Title: Rattus norvegicus Med14, Mediator of RNA polymerase II transcription subunit 14 [A0A1W2Q643]

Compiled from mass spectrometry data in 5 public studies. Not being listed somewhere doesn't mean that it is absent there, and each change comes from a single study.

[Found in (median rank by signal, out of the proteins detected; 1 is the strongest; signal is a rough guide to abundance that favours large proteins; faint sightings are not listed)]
- atrial cardiomyocytes; no. 620 of 4400 (1 study)
- R28 cells; no. 2100 of 4200 (1 study)
- INS-1E cells; no. 3800 of 10000 (1 study)
- heart primordium; no. 3400 of 7200 (1 study)
- primitive heart tube; no. 3700 of 7100 (1 study)
- neurointermediate lobe of pituitary; no. 4100 of 7800 (1 study)

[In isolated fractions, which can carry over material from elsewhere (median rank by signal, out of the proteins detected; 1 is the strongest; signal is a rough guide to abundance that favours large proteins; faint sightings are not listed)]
- INS-1E cells, membranes; no. 1900 of 9300 (1 study)
- INS-1E cells, nucleus; no. 2500 of 9300 (1 study)

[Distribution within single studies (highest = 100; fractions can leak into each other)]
- fractions of INS-1E cells: membranes 100, nucleus 73, whole 40, cytoplasm 7

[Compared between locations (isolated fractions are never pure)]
- cytoplasm vs total lysate, in Rattus norvegicus INS-1E cells: 8.2-fold lower (n=3)
- membrane fraction vs total lysate, in Rattus norvegicus INS-1E cells: 2.1-fold higher (n=3)
- nucleus vs total lysate, in Rattus norvegicus INS-1E cells: 1.8-fold higher (n=3)